# CARS2 (Cysteine--tRNA ligase, mitochondrial), Bos taurus

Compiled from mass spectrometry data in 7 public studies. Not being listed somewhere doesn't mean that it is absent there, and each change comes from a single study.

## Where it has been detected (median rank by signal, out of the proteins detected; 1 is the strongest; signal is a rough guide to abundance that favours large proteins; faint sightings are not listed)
- oocytes — rank 140 of 840 (1 study)
- 4-6 cell embryo — rank 220 of 1600 (1 study)
- 8-12 cell embryo — rank 360 of 1600 (1 study)
- embryo — rank 400 of 1700 (1 study)
- kidney — rank 1600 of 5200 (1 study)
- sperm — rank 1000 of 2100 (2 studies, 910 to 1100)
- blastocyst — rank 1100 of 2200 (2 studies, 570 to 1600)

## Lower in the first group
- blastocyst vs 8-12 cell stage [pools of 4 in vivo-developed embryos from Holstein donor cows]: 2.8x (n=4)